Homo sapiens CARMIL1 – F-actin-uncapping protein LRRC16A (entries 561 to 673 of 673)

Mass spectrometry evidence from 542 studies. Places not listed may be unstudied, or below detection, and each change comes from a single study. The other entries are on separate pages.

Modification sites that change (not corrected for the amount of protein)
* S1254 phosphorylation (Q5VZK9): 10% serum (10 min) vs untreated [human BT-474 cells]: 2-fold higher (n=4)
* S1254 phosphorylation (Q5VZK9): 10% serum (10 min) vs untreated [human cardiac myocytes (HCM) in culture]: 1.7-fold higher (n=4)
* S1254 phosphorylation (Q5VZK9): 10% serum (10 min) vs untreated [human DLD-1 cells]: 2.2-fold higher (n=4)
* S1254 phosphorylation (Q5VZK9): 10% serum (10 min) vs untreated [human HaCaT cells]: 2.3-fold higher (n=4)
* S1254 phosphorylation (Q5VZK9): 10% serum (10 min) vs untreated [human ML-1 cells]: 2.8-fold higher (n=4)
* S1254 phosphorylation (Q5VZK9): GLP-1 (100 nM) vs buffer with 10 mM glucose [human pancreatic islets from an organ donor]: 17-fold lower (n=4)
* S1254 phosphorylation (Q5VZK9): 4 days vs 0 min of differentiation [human pluripotent stem cells differentiating into cerebral organoids]: 1.9-fold lower (n=4)
* S1254 phosphorylation (Q5VZK9): 8 days vs 0 min of differentiation [human pluripotent stem cells differentiating into cerebral organoids]: 1.9-fold lower (n=4)
* S1261 phosphorylation (Q5VZK9): CT45 siRNA vs control siRNA, untreated [human 59M ovarian cancer cells]: 2.4-fold higher (n=4)
* S1261 phosphorylation (Q5VZK9): Salmonella infection (2 h) vs uninfected [human HCT116 cells]: 1.7-fold lower (n=3)
* S1261 phosphorylation (Q5VZK9): SCF (8 min) vs untreated [human skin-derived mast cells cultured from skin]: 2.8-fold higher (n=3)
* S1261 phosphorylation (Q5VZK9): SCF (30 min) vs untreated [human skin-derived mast cells cultured from skin]: 3.6-fold higher (n=3)
* S1261 phosphorylation (Q5VZK9): SCF (8 min) vs untreated [human skin-derived mast cells cultured from foreskin tissue]: 2.8-fold higher (n=3)
* S1261 phosphorylation (Q5VZK9): SCF (30 min) vs untreated [human skin-derived mast cells cultured from foreskin tissue]: 3.6-fold higher (n=3)
* S1280 phosphorylation (Q5VZK9): 30 min anti-IgM stimulation vs unstimulated, both with DMSO solvent [human BL-2 Burkitt lymphoma cells]: 1.7-fold higher (n=2)
* S1280 phosphorylation (Q5VZK9): 10% serum (10 min) vs untreated [human BT-474 cells]: 1.6-fold higher (n=4)
* S1280 phosphorylation (Q5VZK9): 10% serum (10 min) vs untreated [human DLD-1 cells]: 22-fold higher (n=4)
* S1280 phosphorylation (Q5VZK9): 10% serum (10 min) vs untreated [human HaCaT cells]: 3.1-fold higher (n=4)
* S1280 phosphorylation (Q5VZK9): 10% serum (10 min) vs untreated [human ML-1 cells]: 4.4-fold higher (n=4)
* S1280 phosphorylation (Q5VZK9): cisplatin for 24 h vs untreated, V5-CT45 cells [human OVCAR5 ovarian cancer cells]: quantified only in CT45 cisplatin 24h (n=4)
* S1280 phosphorylation (Q5VZK9): SCF (8 min) vs untreated [human skin-derived mast cells cultured from skin]: quantified only in SCF 8 min (n=3)
* S1280 phosphorylation (Q5VZK9): SCF (30 min) vs untreated [human skin-derived mast cells cultured from skin]: quantified only in SCF 30 min (n=3)
* S1280 phosphorylation (Q5VZK9): SCF (8 min) vs untreated [human skin-derived mast cells cultured from foreskin tissue]: quantified only in SCF 8 min (n=3)
* S1280 phosphorylation (Q5VZK9): SCF (30 min) vs untreated [human skin-derived mast cells cultured from foreskin tissue]: quantified only in SCF 30 min (n=3)
* S1288 phosphorylation (Q5VZK9): CT45 siRNA vs control siRNA, carboplatin [human 59M ovarian cancer cells]: 1.7-fold higher (n=4)
* S1288 phosphorylation (Q5VZK9): SARS-CoV-2 infection (24 h) vs mock [human A549-ACE2 cells]: 2.3-fold higher (n=3)
* S1288 phosphorylation (Q5VZK9): RICTOR shRNA vs scrambled shRNA, both not irradiated [human ACHN kidney cancer cells with RICTOR shRNA vs human ACHN kidney cancer cells with scrambled shRNA]: 2.6-fold higher (n=4)
* S1288 phosphorylation (Q5VZK9): 30 min anti-IgM stimulation vs unstimulated, both with DMSO solvent [human BL-2 Burkitt lymphoma cells]: 1.5-fold higher (n=2)
* S1288 phosphorylation (Q5VZK9): Salmonella infection (30 min) vs uninfected [human HCT116 cells]: 2.2-fold higher (n=3)
* S1288 phosphorylation (Q5VZK9): PIM3 overexpression vs control [human liver cancer cells]: 2.5-fold lower (n=3)
* S1288 phosphorylation (Q5VZK9): cisplatin for 24 h vs untreated, V5-CT45 cells [human OVCAR5 ovarian cancer cells]: 4.6-fold higher (n=4)
* S1288 phosphorylation (Q5VZK9): SCF (8 min) vs untreated [human skin-derived mast cells cultured from skin]: quantified only in SCF 8 min (n=3)
* S1288 phosphorylation (Q5VZK9): SCF (30 min) vs untreated [human skin-derived mast cells cultured from skin]: quantified only in SCF 30 min (n=3)
* S1288 phosphorylation (Q5VZK9): SCF (8 min) vs untreated [human skin-derived mast cells cultured from foreskin tissue]: quantified only in SCF 8 min (n=3)
* S1288 phosphorylation (Q5VZK9): SCF (30 min) vs untreated [human skin-derived mast cells cultured from foreskin tissue]: quantified only in SCF 30 min (n=3)
* S1288 phosphorylation (Q5VZK9): 4 days vs 0 min of differentiation [human pluripotent stem cells differentiating into cerebral organoids]: 1.9-fold lower (n=4)
* S1288 phosphorylation (Q5VZK9): 8 days vs 0 min of differentiation [human pluripotent stem cells differentiating into cerebral organoids]: 1.6-fold lower (n=4)
* S1290 phosphorylation (Q5VZK9): 30 min anti-IgM stimulation vs unstimulated, both with DMSO solvent [human BL-2 Burkitt lymphoma cells]: 2.5-fold higher (n=2)
* S1290 phosphorylation (Q5VZK9): cisplatin for 24 h vs untreated, V5-CT45 cells [human OVCAR5 ovarian cancer cells]: 2.8-fold lower (n=4)
* S1291 phosphorylation (Q5VZK9): SARS-CoV-2 infection (24 h) vs mock [human A549-ACE2 cells]: 2.6-fold higher (n=3)
* S1291 phosphorylation (Q5VZK9): RICTOR shRNA vs scrambled shRNA, both not irradiated [human ACHN kidney cancer cells with RICTOR shRNA vs human ACHN kidney cancer cells with scrambled shRNA]: 1.8-fold higher (n=4)
* S1291 phosphorylation (Q5VZK9): 30 min anti-IgM stimulation vs unstimulated, both with DMSO solvent [human BL-2 Burkitt lymphoma cells]: 3.1-fold higher (n=2)
* S1291 phosphorylation (Q5VZK9): EGF 5 nM (10 min) vs unstimulated in parental cells [human MCF7 breast cancer cells]: 18-fold higher (n=3)
* S1291 phosphorylation (Q5VZK9): cisplatin for 24 h vs untreated, V5 control cells [human OVCAR5 ovarian cancer cells]: 2.5-fold higher (n=4)
* S1291 phosphorylation (Q5VZK9): cisplatin for 24 h vs untreated, V5-CT45 cells [human OVCAR5 ovarian cancer cells]: 4.1-fold higher (n=4)
* S1291 phosphorylation (Q5VZK9): 2 µM rosiglitazone vs solvent control [differentiated human SGBS adipocytes at day 12]: 1.6-fold lower (n=4)
* S1291 phosphorylation (Q5VZK9): differentiated adipocytes (solvent) vs preadipocytes [differentiated human SGBS adipocytes at day 12 vs human SGBS preadipocytes]: 2.6-fold higher (n=4)
* S1291 phosphorylation (Q5VZK9): 4 days vs 0 min of differentiation [human pluripotent stem cells differentiating into cerebral organoids]: 2.2-fold lower (n=4)
* S1291 phosphorylation (Q5VZK9): 8 days vs 0 min of differentiation [human pluripotent stem cells differentiating into cerebral organoids]: 2.1-fold lower (n=4)
* S1314 phosphorylation (Q5VZK9): DYRK1B-SFB overexpression (doxycycline, 36 h) vs DYRK1B control line [human RPE1 epithelial cells]: 1.4-fold higher (n=2)
* S1314 phosphorylation (Q5VZK9): 8 days vs 0 min of differentiation [human pluripotent stem cells differentiating into cerebral organoids]: 1.4-fold lower (n=4)
* S1315 phosphorylation (Q5VZK9): 30 min anti-IgM stimulation vs unstimulated, both with DMSO solvent [human BL-2 Burkitt lymphoma cells]: 1.7-fold higher (n=2)
* S1315 phosphorylation (Q5VZK9): 10% serum (10 min) vs untreated [human cardiac myocytes (HCM) in culture]: 29-fold lower (n=4)
* S1315 phosphorylation (Q5VZK9): 10% serum (10 min) vs untreated [human HaCaT cells]: 2.2-fold lower (n=4)
* S1315 phosphorylation (Q5VZK9): cisplatin for 24 h vs untreated, V5 control cells [human OVCAR5 ovarian cancer cells]: quantified only in V5 cisplatin 24h (n=4)
* S1315 phosphorylation (Q5VZK9): cisplatin for 24 h vs untreated, V5-CT45 cells [human OVCAR5 ovarian cancer cells]: quantified only in CT45 cisplatin 24h (n=4)
* S1315 phosphorylation (Q5VZK9): USP7 inhibitor (2 h) vs untreated [human retinal pigment epithelial cells]: 1.4-fold higher (n=3)
* S1315 phosphorylation (Q5VZK9): 4 days vs 0 min of differentiation [human pluripotent stem cells differentiating into cerebral organoids]: 1.6-fold lower (n=4)
* S1315 phosphorylation (Q5VZK9): 8 days vs 0 min of differentiation [human pluripotent stem cells differentiating into cerebral organoids]: 1.6-fold lower (n=4)
* S1319 phosphorylation (Q5VZK9): 30 min anti-IgM stimulation vs unstimulated, both with DMSO solvent [human BL-2 Burkitt lymphoma cells]: 4-fold higher (n=2)
* S1319 phosphorylation (Q5VZK9): monkeypox virus infection (12 h) vs mock [human foreskin fibroblast HFF-1 cells]: 2.8-fold higher (n=5)
* S1324 phosphorylation (Q5VZK9): 10% serum (10 min) vs untreated [human ML-1 cells]: 2.5-fold higher (n=4)
* S1331 phosphorylation (Q5VZK9): 30 min anti-IgM stimulation vs unstimulated, both with DMSO solvent [human BL-2 Burkitt lymphoma cells]: 1.4-fold higher (n=2)
* S1331 phosphorylation (Q5VZK9): CRP-XL (10 µg/ml, 5 min) vs resting [washed blood platelets from healthy adult volunteers]: 1.7-fold higher (n=5)
* S1331 phosphorylation (Q5VZK9): 10% serum (10 min) vs untreated [human cardiac myocytes (HCM) in culture]: 1.7-fold higher (n=4)
* S1331 phosphorylation (Q5VZK9): MRTX1257 (24 h) vs DMSO [human NCI-H358 lung cancer cells]: 1.4-fold lower (n=4)
* S1331 phosphorylation (Q5VZK9): long-term estrogen-deprived (LTED) vs parental, both serum-starved and unstimulated [human MCF7 breast cancer cells]: 4.8-fold higher (n=3)
* S1331 phosphorylation (Q5VZK9): 10% serum (10 min) vs untreated [human ML-1 cells]: 1.5-fold higher (n=4)
* S1331 phosphorylation (Q5VZK9): USP7 inhibitor (2 h) vs untreated [human retinal pigment epithelial cells]: 1.5-fold lower (n=3)
* S1331 phosphorylation (Q5VZK9): USP7 inhibitor (4 h) vs untreated [human retinal pigment epithelial cells]: 1.8-fold lower (n=2)
* S1331 phosphorylation (Q5VZK9): okadaic acid vs untreated [human retinal pigment epithelial cells]: 1.4-fold higher (n=3)
* S1331 phosphorylation (Q5VZK9): 2 µM rosiglitazone vs solvent control [differentiated human SGBS adipocytes at day 12]: 1.5-fold lower (n=4)
* S1331 phosphorylation (Q5VZK9): differentiated adipocytes (solvent) vs preadipocytes [differentiated human SGBS adipocytes at day 12 vs human SGBS preadipocytes]: 5.2-fold higher (n=4)
* S1357 phosphorylation (Q5VZK9): 4 days vs 0 min of differentiation [human pluripotent stem cells differentiating into cerebral organoids]: 1.6-fold lower (n=4)
* S1357 phosphorylation (Q5VZK9): 8 days vs 0 min of differentiation [human pluripotent stem cells differentiating into cerebral organoids]: 1.9-fold lower (n=4)
* S1360 phosphorylation (Q5VZK9): CRP-XL (10 µg/ml, 5 min) vs resting [washed blood platelets from healthy adult volunteers]: 1.3-fold lower (n=5)
* S1360 phosphorylation (Q5VZK9): cisplatin for 24 h vs untreated, V5-CT45 cells [human OVCAR5 ovarian cancer cells]: quantified only in CT45 cisplatin 24h (n=4)
* S1360 phosphorylation (Q5VZK9): differentiated adipocytes (solvent) vs preadipocytes [differentiated human SGBS adipocytes at day 12 vs human SGBS preadipocytes]: quantified only in solvent (n=4)
* S1360 phosphorylation (Q5VZK9): 4 days vs 0 min of differentiation [human pluripotent stem cells differentiating into cerebral organoids]: 1.6-fold lower (n=4)
* S1360 phosphorylation (Q5VZK9): 8 days vs 0 min of differentiation [human pluripotent stem cells differentiating into cerebral organoids]: 1.8-fold lower (n=4)
* S869 phosphorylation (Q5VZK9): 30 min anti-IgM stimulation vs unstimulated, both with DMSO solvent [human BL-2 Burkitt lymphoma cells]: 1.6-fold higher (n=2)
* S880 phosphorylation (Q5VZK9): HBSS starvation (1 h) vs fed DMEM [human A549 cells]: 3.5-fold higher (n=6)
* S880 phosphorylation (Q5VZK9): CRP-XL (10 µg/ml, 5 min) vs resting [washed blood platelets from healthy adult volunteers]: 1.9-fold higher (n=5)
* S880 phosphorylation (Q5VZK9): MRTX1257 (24 h) vs DMSO [human MIA PaCa-2 pancreatic cancer cells]: 1.5-fold higher (n=4)
* S880 phosphorylation (Q5VZK9): 10% serum (10 min) vs untreated [human ML-1 cells]: 26-fold lower (n=4)
* S880 phosphorylation (Q5VZK9): brigatinib (2.5 µM, 1 h) vs untreated [human OVCAR-8 ovarian cancer cells]: 3.2-fold lower (n=3)
* S880 phosphorylation (Q5VZK9): brigatinib (2.5 µM, 24 h) vs untreated [human OVCAR-8 ovarian cancer cells]: 2.9-fold lower (n=3)
* S880 phosphorylation (Q5VZK9): LB-100 (4 µM, 12 h) vs untreated [human SW-480 colorectal adenocarcinoma cells]: 1.7-fold higher (n=4)
* S933 phosphorylation (Q5VZK9): PIM3 overexpression vs control [human liver cancer cells]: 1.7-fold higher (n=3)
* S967 phosphorylation (Q5VZK9): CRP-XL (10 µg/ml, 5 min) vs resting [washed blood platelets from healthy adult volunteers]: 3.1-fold higher (n=5)
* S967 phosphorylation (Q5VZK9): MRTX1257 (24 h) vs DMSO [human NCI-H358 lung cancer cells]: 1.5-fold lower (n=4)
* S967 phosphorylation (Q5VZK9): 2 µM rosiglitazone vs solvent control [differentiated human SGBS adipocytes at day 12]: 1.9-fold lower (n=4)
* S967 phosphorylation (Q5VZK9): differentiated adipocytes (solvent) vs preadipocytes [differentiated human SGBS adipocytes at day 12 vs human SGBS preadipocytes]: 2.3-fold higher (n=4)
* S968 phosphorylation (Q5VZK9): CT45 siRNA vs control siRNA, carboplatin [human 59M ovarian cancer cells]: 1.6-fold lower (n=4)
* S968 phosphorylation (Q5VZK9): CRP-XL (10 µg/ml, 5 min) vs resting [washed blood platelets from healthy adult volunteers]: 1.6-fold higher (n=5)
* S968 phosphorylation (Q5VZK9): long-term estrogen-deprived (LTED) vs parental, both serum-starved and unstimulated [human MCF7 breast cancer cells]: 3.6-fold higher (n=3)
* S968 phosphorylation (Q5VZK9): 2 µM rosiglitazone vs solvent control [differentiated human SGBS adipocytes at day 12]: 1.6-fold lower (n=4)
* S968 phosphorylation (Q5VZK9): differentiated adipocytes (solvent) vs preadipocytes [differentiated human SGBS adipocytes at day 12 vs human SGBS preadipocytes]: 3.3-fold higher (n=4)
* S968 phosphorylation (Q5VZK9): SCF (8 min) vs untreated [human skin-derived mast cells cultured from skin]: 2-fold higher (n=3)
* S968 phosphorylation (Q5VZK9): SCF (30 min) vs untreated [human skin-derived mast cells cultured from skin]: 2.7-fold higher (n=3)
* S968 phosphorylation (Q5VZK9): SCF (8 min) vs untreated [human skin-derived mast cells cultured from foreskin tissue]: 2-fold higher (n=3)
* S968 phosphorylation (Q5VZK9): SCF (30 min) vs untreated [human skin-derived mast cells cultured from foreskin tissue]: 2.7-fold higher (n=3)
* S968 phosphorylation (Q5VZK9): MRTX1257 (24 h) vs DMSO [human SW837 colorectal cancer cells]: 1.3-fold higher (n=4)
* T1128 phosphorylation (Q5VZK9): 30 min anti-IgM stimulation vs unstimulated, both with DMSO solvent [human BL-2 Burkitt lymphoma cells]: 1.9-fold higher (n=2)
* T1128 phosphorylation (Q5VZK9): trametinib (1 µM, 2 h) vs DMSO [human WM239a melanoma cells stably expressing BRAF V600E]: 2.6-fold lower (n=4)
* T1228 phosphorylation (Q5VZK9): MRTX1257 (24 h) vs DMSO [human MIA PaCa-2 pancreatic cancer cells]: 1.7-fold lower (n=4)
* T1228 phosphorylation (Q5VZK9): vvDD-IL2 vaccinia virus infection vs mock [human PANC-1 pancreatic carcinoma cells]: 1.7-fold lower (n=4)
* T916 phosphorylation (Q5VZK9): CRP-XL (10 µg/ml, 5 min) vs resting [washed blood platelets from healthy adult volunteers]: 1.6-fold lower (n=5)
* T916 phosphorylation (Q5VZK9): z-VAD-FMK added to carfilzomib vs carfilzomib alone [human MM.1S multiple myeloma cells]: 1.7-fold higher (n=3)
* T916 phosphorylation (Q5VZK9): differentiated adipocytes (solvent) vs preadipocytes [differentiated human SGBS adipocytes at day 12 vs human SGBS preadipocytes]: 2.4-fold higher (n=4)
* T916 phosphorylation (Q5VZK9): 4 days vs 0 min of differentiation [human pluripotent stem cells differentiating into cerebral organoids]: 2.3-fold lower (n=4)
* T916 phosphorylation (Q5VZK9): 8 days vs 0 min of differentiation [human pluripotent stem cells differentiating into cerebral organoids]: 2.2-fold lower (n=4)
* T916 phosphorylation (Q5VZK9): MRTX1257 (72 h) vs DMSO [human SW837 colorectal cancer cells]: 1.4-fold higher (n=4)